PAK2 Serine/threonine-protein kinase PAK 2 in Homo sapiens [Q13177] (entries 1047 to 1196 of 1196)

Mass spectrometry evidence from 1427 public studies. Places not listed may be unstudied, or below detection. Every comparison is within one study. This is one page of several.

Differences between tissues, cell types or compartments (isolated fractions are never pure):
- nucleus vs cytoplasm in mock-infected cells, in Homo sapiens cultured cells: 17× lower (n=4)
- fibroblastic foci vs IPF alveoli, in laser-capture microdissected formalin-fixed lung tissue from humans: 2.2× higher (n=12)
- fibroblasts vs iPSCs, in Homo sapiens: 1.7× higher (n=3)
- foreskin fibroblasts vs H9 embryonic stem cells, in Homo sapiens: 1.5× higher (n=3)
- foreskin fibroblasts vs HS980 embryonic stem cells, in Homo sapiens: 1.5× higher (n=3)
- nuclear fraction vs cytoplasmic fraction, in Homo sapiens HEK293F cells: 6.4× lower (n=4)
- microsomes vs cell lysate, in human HEK293T cells expressing cleavable epitope-tagged SEC61b: 1.5× lower (n=3)
- HepG2 cells vs PH5CH hepatocytes, in Homo sapiens: 1.5× lower (n=3)
- HLE cells vs PH5CH hepatocytes, in Homo sapiens: 1.8× lower (n=3)
- HT-29 cells vs iPSCs, in Homo sapiens: 2.2× higher (n=3)
- HUVECs vs iPSCs, in Homo sapiens: 3.1× higher (n=3)
- neurites vs somata, wild-type ZNF804A, in Homo sapiens iPSC-derived cortical neurons: 1.8× higher (n=5)
- liver sinusoidal endothelial cells vs hepatocytes, in Homo sapiens: 2.7× higher (n=3)
- low-density vs normal-density neutrophils, both from G-CSF-treated donors, in Homo sapiens: 1.7× lower (n=6)
- MCF-7 vs HEK293 cells, in Homo sapiens: 2.1× higher (n=3)
- monocytes vs CD8+ T cells, in Homo sapiens: 1.5× higher (n=4)
- nucleus vs whole cell input, in human neural stem cells: 3.3× lower (n=4)
- nucleus vs cytosol, in human neural stem cells: 4.1× lower (n=4)
- RKO cells vs iPSCs, in Homo sapiens: 1.6× higher (n=3)
- SCC-25 cells vs HSC-6 cells, in Homo sapiens: 2.1× higher (n=3)
- extruded nanovesicles vs whole cell lysate, in Homo sapiens trophectoderm stem cells: 4.6× lower (n=5)

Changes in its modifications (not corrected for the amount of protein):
- K136 acetylation (Q13177): HDAC3 knockout with catalytically inactive HDAC3 vs wild type, in human HAP1 cells: 1.8× lower (n=3)
- K284 acetylation (Q13177): HDAC3 knockout with catalytically inactive HDAC3 vs wild type, in human HAP1 cells: 1.5× lower (n=3)
- K288 acetylation (Q13177): KANSL2 knockout vs wild type, in human JJN3 multiple myeloma cells: 1.4× higher (n=4)
- K492 ubiquitylation (diGly remnant) (Q13177): GCN2 knockout vs AAVS1 control, both treated with azacytidine (4 h), in human HAP1 cells: 2.5× lower (n=3)
- K501 acetylation (Q13177): HDAC3 knockout with catalytically inactive HDAC3 vs wild type, in human HAP1 cells: 1.4× lower (n=3)
- K62 acetylation (Q13177): HDAC3 knockout with catalytically inactive HDAC3 vs wild type, in human HAP1 cells: 1.4× lower (n=3)
- K62 acetylation (Q13177): KANSL2 knockout vs wild type, in human JJN3 multiple myeloma cells: 1.5× higher (n=4)
- S132 phosphorylation (Q13177): cisplatin for 24 h vs untreated, V5-CT45 cells, in human OVCAR5 ovarian cancer cells: 2.5× lower (n=4)
- S132 phosphorylation (Q13177): differentiated adipocytes (solvent) vs preadipocytes, in differentiated human SGBS adipocytes at day 12 vs human SGBS preadipocytes: quantified only in preadipocytes (n=4)
- S132 phosphorylation (Q13177): 8 days vs 0 min of differentiation, in human pluripotent stem cells differentiating into cerebral organoids: 2.1× higher (n=4)
- S141 phosphorylation (Q13177): 30 min anti-IgM stimulation vs unstimulated, both with DMSO solvent, in human BL-2 Burkitt lymphoma cells: 1.3× lower (n=2)
- S141 phosphorylation (Q13177): osimertinib-resistant AZR3 vs sensitive parental, both treated with 50 nM osimertinib for 1 h, in human H1975 lung adenocarcinoma cells: 1.5× lower (n=3)
- S141 phosphorylation (Q13177): osimertinib-resistant AZR4 vs sensitive parental, both treated with 50 nM osimertinib for 1 h, in human H1975 lung adenocarcinoma cells: 1.7× lower (n=3)
- S141 phosphorylation (Q13177): activation for 6 h vs unstimulated, in human Jurkat T cells: 4.1× lower (n=3)
- S141 phosphorylation (Q13177): 500 nM HSND80 (4 h) vs DMSO, in human MDA-MB-231 breast cancer cells: 4.4× lower (n=4)
- S141 phosphorylation (Q13177): cisplatin for 24 h vs untreated, V5 control cells, in human OVCAR5 ovarian cancer cells: 2.2× lower (n=4)
- S141 phosphorylation (Q13177): cisplatin for 24 h vs untreated, V5-CT45 cells, in human OVCAR5 ovarian cancer cells: 2.2× lower (n=4)
- S141 phosphorylation (Q13177): DYRK1B-SFB overexpression (doxycycline, 36 h) vs DYRK1B control line, in human RPE1 epithelial cells: 4× higher (n=2)
- S141 phosphorylation (Q13177): 2 µM rosiglitazone vs solvent control, in differentiated human SGBS adipocytes at day 12: 2× higher (n=4)
- S141 phosphorylation (Q13177): differentiated adipocytes (solvent) vs preadipocytes, in differentiated human SGBS adipocytes at day 12 vs human SGBS preadipocytes: 2.1× lower (n=4)
- S141 phosphorylation (Q13177): 4 days vs 0 min of differentiation, in human pluripotent stem cells differentiating into cerebral organoids: 1.7× higher (n=4)
- S141 phosphorylation (Q13177): 8 days vs 0 min of differentiation, in human pluripotent stem cells differentiating into cerebral organoids: 2.2× higher (n=4)
- S141 phosphorylation (Q13177): LB-100 (4 µM, 12 h) vs untreated, in human SW-480 colorectal adenocarcinoma cells: 1.5× higher (n=4)
- S141 phosphorylation (Q13177): soluble Siglec-9 glycopolypeptide vs vehicle, both with LPS for 5 min, in CMAS knockout THP-1 macrophages stimulated with LPS: 1.6× lower (n=3)
- S141 phosphorylation (Q13177): lipid-tethered Siglec-9 glycopolypeptide vs vehicle, both with LPS for 5 min, in CMAS knockout THP-1 macrophages stimulated with LPS: 1.4× lower (n=3)
- S152 phosphorylation (Q13177): CT45 siRNA vs control siRNA, untreated, in human 59M ovarian cancer cells: 2× lower (n=4)
- S152 phosphorylation (Q13177): 10% serum (10 min) vs untreated, in human cardiac myocytes (HCM) in culture: 1.8× higher (n=4)
- S152 phosphorylation (Q13177): MRTX1257 (24 h) vs DMSO, in human NCI-H358 lung cancer cells: 1.5× lower (n=4)
- S152 phosphorylation (Q13177): 10% serum (10 min) vs untreated, in human HaCaT cells: 4.1× lower (n=4)
- S152 phosphorylation (Q13177): monkeypox virus infection (24 h) vs mock, in human foreskin fibroblast HFF-1 cells: 2.2× lower (n=5)
- S152 phosphorylation (Q13177): SCF (8 min) vs untreated, in human skin-derived mast cells cultured from skin: 2.7× higher (n=3)
- S152 phosphorylation (Q13177): SCF (30 min) vs untreated, in human skin-derived mast cells cultured from skin: 5.7× higher (n=3)
- S152 phosphorylation (Q13177): SCF (8 min) vs untreated, in human skin-derived mast cells cultured from foreskin tissue: 2.7× higher (n=3)
- S152 phosphorylation (Q13177): SCF (30 min) vs untreated, in human skin-derived mast cells cultured from foreskin tissue: 5.7× higher (n=3)
- S152 phosphorylation (Q13177): 1 day vs 0 min of differentiation, in human pluripotent stem cells differentiating into cerebral organoids: 1.4× higher (n=4)
- S152 phosphorylation (Q13177): 4 days vs 0 min of differentiation, in human pluripotent stem cells differentiating into cerebral organoids: 2.4× higher (n=4)
- S152 phosphorylation (Q13177): 8 days vs 0 min of differentiation, in human pluripotent stem cells differentiating into cerebral organoids: 3.1× higher (n=4)
- S19 phosphorylation (Q13177): 10% serum (10 min) vs untreated, in human HepG2 cells: 97× higher (n=4)
- S19 phosphorylation (Q13177): 10% serum (10 min) vs untreated, in human ML-1 cells: 1.5× higher (n=4)
- S192 phosphorylation (Q13177): Salmonella infection (30 min) vs uninfected, in human HCT116 cells: 2.1× higher (n=3)
- S192 phosphorylation (Q13177): Salmonella infection for 2 h vs 30 min, in human HCT116 cells: 1.6× lower (n=3)
- S197 phosphorylation (Q13177): CRP-XL (10 µg/ml, 5 min) vs resting, in washed blood platelets from healthy adult volunteers: 3.6× higher (n=5)
- S197 phosphorylation (Q13177): 10% serum (10 min) vs untreated, in human cardiac myocytes (HCM) in culture: 2× higher (n=4)
- S197 phosphorylation (Q13177): 10% serum (10 min) vs untreated, in human DLD-1 cells: 2.2× higher (n=4)
- S197 phosphorylation (Q13177): 10% serum (10 min) vs untreated, in human HepG2 cells: 2.3× higher (n=4)
- S197 phosphorylation (Q13177): tamoxifen-resistant (TAMR) vs parental, both serum-starved and unstimulated, in human MCF7 breast cancer cells: 10× higher (n=3)
- S197 phosphorylation (Q13177): 10% serum (10 min) vs untreated, in human ML-1 cells: 1.7× higher (n=4)
- S197 phosphorylation (Q13177): SCF (8 min) vs untreated, in human skin-derived mast cells cultured from skin: 3.2× higher (n=3)
- S197 phosphorylation (Q13177): SCF (30 min) vs untreated, in human skin-derived mast cells cultured from skin: 3.9× higher (n=3)
- S197 phosphorylation (Q13177): SCF (8 min) vs untreated, in human skin-derived mast cells cultured from foreskin tissue: 3.2× higher (n=3)
- S197 phosphorylation (Q13177): SCF (30 min) vs untreated, in human skin-derived mast cells cultured from foreskin tissue: 3.9× higher (n=3)
- S197 phosphorylation (Q13177): 1 day vs 0 min of differentiation, in human pluripotent stem cells differentiating into cerebral organoids: 1.7× higher (n=4)
- S197 phosphorylation (Q13177): 4 days vs 0 min of differentiation, in human pluripotent stem cells differentiating into cerebral organoids: 3× higher (n=4)
- S197 phosphorylation (Q13177): 8 days vs 0 min of differentiation, in human pluripotent stem cells differentiating into cerebral organoids: 4.9× higher (n=4)
- S2 phosphorylation (Q13177): CT45 siRNA vs control siRNA, carboplatin, in human 59M ovarian cancer cells: 1.5× lower (n=4)
- S2 phosphorylation (Q13177): osimertinib-resistant AZR3 vs sensitive parental, both treated with 50 nM osimertinib for 1 h, in human H1975 lung adenocarcinoma cells: 1.9× lower (n=3)
- S2 phosphorylation (Q13177): osimertinib-resistant AZR4 vs sensitive parental, both treated with 50 nM osimertinib for 1 h, in human H1975 lung adenocarcinoma cells: 1.8× lower (n=3)
- S2 phosphorylation (Q13177): 500 nM HSND80 (24 h) vs DMSO, in human MDA-MB-231 breast cancer cells: 1.6× lower (n=4)
- S2 phosphorylation (Q13177): cisplatin for 24 h vs untreated, V5-CT45 cells, in human OVCAR5 ovarian cancer cells: 1.9× higher (n=4)
- S2 phosphorylation (Q13177): SCF (30 min) vs untreated, in human skin-derived mast cells cultured from skin: 1.7× lower (n=3)
- S2 phosphorylation (Q13177): SCF (30 min) vs untreated, in human skin-derived mast cells cultured from foreskin tissue: 1.7× lower (n=3)
- S2 phosphorylation (Q13177): 8 days vs 0 min of differentiation, in human pluripotent stem cells differentiating into cerebral organoids: 1.4× higher (n=4)
- S2 phosphorylation (Q13177): LB-100 (4 µM, 12 h) vs untreated, in human SW-480 colorectal adenocarcinoma cells: 1.6× higher (n=4)
- S2 phosphorylation (Q13177): MRTX1257 (72 h) vs DMSO, in human SW837 colorectal cancer cells: 1.6× lower (n=4)
- S20 phosphorylation (Q13177): 30 min anti-IgM stimulation vs unstimulated, both with DMSO solvent, in human BL-2 Burkitt lymphoma cells: 1.7× lower (n=2)
- S20 phosphorylation (Q13177): 10% serum (10 min) vs untreated, in human BT-474 cells: 79× lower (n=4)
- S20 phosphorylation (Q13177): Salmonella infection for 2 h vs 30 min, in human HCT116 cells: 2.2× lower (n=3)
- S20 phosphorylation (Q13177): cisplatin for 24 h vs untreated, V5-CT45 cells, in human OVCAR5 ovarian cancer cells: quantified only in CT45 untreated (n=4)
- S20 phosphorylation (Q13177): 4 days vs 0 min of differentiation, in human pluripotent stem cells differentiating into cerebral organoids: 1.9× higher (n=4)
- S20 phosphorylation (Q13177): 8 days vs 0 min of differentiation, in human pluripotent stem cells differentiating into cerebral organoids: 3.1× higher (n=4)
- S36 phosphorylation (Q13177): 10% serum (10 min) vs untreated, in human BT-474 cells: 8.1× lower (n=4)
- S42 phosphorylation (Q13177): 10% serum (10 min) vs untreated, in human ML-1 cells: 2.5× higher (n=4)
- S55 phosphorylation (Q13177): CRP-XL (10 µg/ml, 5 min) vs resting, in washed blood platelets from healthy adult volunteers: 3× higher (n=5)
- S55 phosphorylation (Q13177): 10% serum (10 min) vs untreated, in human cardiac myocytes (HCM) in culture: 2.2× higher (n=4)
- S55 phosphorylation (Q13177): 10% serum (10 min) vs untreated, in human DLD-1 cells: 1.8× higher (n=4)
- S55 phosphorylation (Q13177): Salmonella infection (30 min) vs uninfected, in human HCT116 cells: 3.3× higher (n=3)
- S55 phosphorylation (Q13177): Salmonella infection (2 h) vs uninfected, in human HCT116 cells: 1.6× higher (n=3)
- S55 phosphorylation (Q13177): Salmonella infection for 2 h vs 30 min, in human HCT116 cells: 2× lower (n=3)
- S55 phosphorylation (Q13177): 10% serum (10 min) vs untreated, in human HepG2 cells: 1.9× higher (n=4)
- S55 phosphorylation (Q13177): 10% serum (10 min) vs untreated, in human ML-1 cells: 1.6× higher (n=4)
- S55 phosphorylation (Q13177): vvDD-IL2 vaccinia virus infection vs mock, in human PANC-1 pancreatic carcinoma cells: 1.7× higher (n=4)
- S55 phosphorylation (Q13177): copanlisib plus subasumstat (24 h) vs vehicle control (24 h), in human pancreatic ductal adenocarcinoma cells: 1.8× higher (n=3)
- S55 phosphorylation (Q13177): DYRK1A(WT)-SFB overexpression vs parental, in human RPE-1 retinal pigment epithelial cells: 1.8× higher (n=4)
- S55 phosphorylation (Q13177): kinase-dead DYRK1A(K188R)-SFB vs wild-type DYRK1A-SFB overexpression, in human RPE-1 retinal pigment epithelial cells: 1.9× lower (n=4)
- S58 phosphorylation (Q13177): RICTOR shRNA vs scrambled shRNA, both not irradiated, in human ACHN kidney cancer cells with RICTOR shRNA vs human ACHN kidney cancer cells with scrambled shRNA: 3.3× higher (n=4)
- S58 phosphorylation (Q13177): RICTOR shRNA vs scrambled shRNA, both after ionizing irradiation, in human ACHN kidney cancer cells with RICTOR shRNA vs human ACHN kidney cancer cells with scrambled shRNA: 3.2× higher (n=4)
- S58 phosphorylation (Q13177): 10% serum (10 min) vs untreated, in human cardiac myocytes (HCM) in culture: 2× higher (n=4)
- S58 phosphorylation (Q13177): Salmonella infection (30 min) vs uninfected, in human HCT116 cells: 6.6× higher (n=3)
- S58 phosphorylation (Q13177): Salmonella infection (2 h) vs uninfected, in human HCT116 cells: 2.6× higher (n=3)
- S58 phosphorylation (Q13177): Salmonella infection for 2 h vs 30 min, in human HCT116 cells: 2.5× lower (n=3)
- S58 phosphorylation (Q13177): activation for 6 h vs unstimulated, in human Jurkat T cells: 1.7× lower (n=3)
- S58 phosphorylation (Q13177): 10% serum (10 min) vs untreated, in human ML-1 cells: 3.4× higher (n=4)
- S58 phosphorylation (Q13177): vvDD-IL2 vaccinia virus infection vs mock, in human PANC-1 pancreatic carcinoma cells: 1.8× higher (n=4)
- S58 phosphorylation (Q13177): USP7 inhibitor (2 h) vs untreated, in human retinal pigment epithelial cells: 1.3× higher (n=3)
- S58 phosphorylation (Q13177): okadaic acid vs untreated, in human retinal pigment epithelial cells: 6.5× higher (n=3)
- S58 phosphorylation (Q13177): DYRK1A(WT)-SFB overexpression vs parental, in human RPE-1 retinal pigment epithelial cells: 2.7× lower (n=4)
- S58 phosphorylation (Q13177): kinase-dead DYRK1A(K188R)-SFB vs wild-type DYRK1A-SFB overexpression, in human RPE-1 retinal pigment epithelial cells: 2.3× higher (n=4)
- S58 phosphorylation (Q13177): LB-100 (4 µM, 12 h) vs untreated, in human SW-480 colorectal adenocarcinoma cells: 4.3× higher (n=4)
- S58 phosphorylation (Q13177): lipid-tethered Siglec-9 glycopolypeptide vs vehicle, both with LPS for 5 min, in CMAS knockout THP-1 macrophages stimulated with LPS: 3.8× higher (n=3)
- S58 phosphorylation (Q13177): TNF (15 min) vs untreated, in human U937 cells (control clones): 4.9× higher (n=7)
- S64 phosphorylation (Q13177): 30 min anti-IgM stimulation vs unstimulated, both with DMSO solvent, in human BL-2 Burkitt lymphoma cells: 1.9× higher (n=2)
- S64 phosphorylation (Q13177): lapatinib (24 h) vs DMSO, in human OE19 oesophageal adenocarcinoma cells: 2.2× lower (n=3)
- T134 phosphorylation (Q13177): CRP-XL (10 µg/ml, 5 min) vs resting, in washed blood platelets from healthy adult volunteers: 2× higher (n=5)
- T134 phosphorylation (Q13177): Prostetin (250 nM, 1 h) vs DMSO, both stimulated with bFGF, in human D425 medulloblastoma cells: 1.9× lower (n=3)
- T134 phosphorylation (Q13177): vvDD-IL2 vaccinia virus infection vs mock, in human PANC-1 pancreatic carcinoma cells: 1.6× lower (n=4)
- T143 phosphorylation (Q13177): erdafitinib-resistant vs parental, in human JMSU1 bladder cancer cells: 44× lower (n=3)
- T143 phosphorylation (Q13177): PIM3 overexpression vs control, in human liver cancer cells: 1.9× lower (n=3)
- T143 phosphorylation (Q13177): long-term estrogen-deprived (LTED) vs parental, both serum-starved and unstimulated, in human MCF7 breast cancer cells: 5.3× higher (n=3)
- T143 phosphorylation (Q13177): cisplatin for 24 h vs untreated, V5 control cells, in human OVCAR5 ovarian cancer cells: 1.6× lower (n=4)
- T143 phosphorylation (Q13177): cisplatin for 24 h vs untreated, V5-CT45 cells, in human OVCAR5 ovarian cancer cells: 1.7× lower (n=4)
- T143 phosphorylation (Q13177): 2 µM rosiglitazone vs solvent control, in differentiated human SGBS adipocytes at day 12: 1.8× higher (n=4)
- T143 phosphorylation (Q13177): differentiated adipocytes (solvent) vs preadipocytes, in differentiated human SGBS adipocytes at day 12 vs human SGBS preadipocytes: 2.3× lower (n=4)
- T143 phosphorylation (Q13177): 1 day vs 0 min of differentiation, in human pluripotent stem cells differentiating into cerebral organoids: 1.3× higher (n=4)
- T143 phosphorylation (Q13177): 4 days vs 0 min of differentiation, in human pluripotent stem cells differentiating into cerebral organoids: 1.8× higher (n=4)
- T143 phosphorylation (Q13177): 8 days vs 0 min of differentiation, in human pluripotent stem cells differentiating into cerebral organoids: 2.3× higher (n=4)
- T143 phosphorylation (Q13177): MRTX1257 (72 h) vs DMSO, in human SW837 colorectal cancer cells: 2.5× lower (n=4)
- T143 phosphorylation (Q13177): 10 µM L41 (72 h) vs untreated, in human U251 glioblastoma cells: 1.8× lower (n=4)
- T154 phosphorylation (Q13177): 30 min anti-IgM stimulation vs unstimulated, both with DMSO solvent, in human BL-2 Burkitt lymphoma cells: 1.4× lower (n=2)
- T154 phosphorylation (Q13177): vvDD-IL2 vaccinia virus infection vs mock, in human PANC-1 pancreatic carcinoma cells: 1.4× lower (n=4)
- T162 phosphorylation (Q13177): 2 µM rosiglitazone vs solvent control, in differentiated human SGBS adipocytes at day 12: 1.6× higher (n=4)
- T169 phosphorylation (Q13177): 2 µM rosiglitazone vs solvent control, in differentiated human SGBS adipocytes at day 12: 1.6× higher (n=4)
- T169 phosphorylation (Q13177): 4 days vs 0 min of differentiation, in human pluripotent stem cells differentiating into cerebral organoids: 1.3× higher (n=4)
- T169 phosphorylation (Q13177): 8 days vs 0 min of differentiation, in human pluripotent stem cells differentiating into cerebral organoids: 1.4× higher (n=4)
- T195 phosphorylation (Q13177): Salmonella infection (30 min) vs uninfected, in human HCT116 cells: 1.9× higher (n=3)
- T195 phosphorylation (Q13177): Salmonella infection for 2 h vs 30 min, in human HCT116 cells: 1.5× lower (n=3)
- T60 phosphorylation (Q13177): 10% serum (10 min) vs untreated, in human ML-1 cells: 29× lower (n=4)
- T60 phosphorylation (Q13177): DYRK1B-SFB overexpression (doxycycline, 36 h) vs DYRK1B control line, in human RPE1 epithelial cells: 2× higher (n=2)
- Y130 phosphotyrosine (Q13177): pirtobrutinib vs DMSO in wild-type BTK cells, in human TMD8 lymphoma cells expressing BTK: 1.3× higher (n=2)
- Y130 phosphotyrosine (Q13177): pirtobrutinib vs DMSO in BTK L528W cells, in human TMD8 lymphoma cells expressing BTK: 1.4× higher (n=3)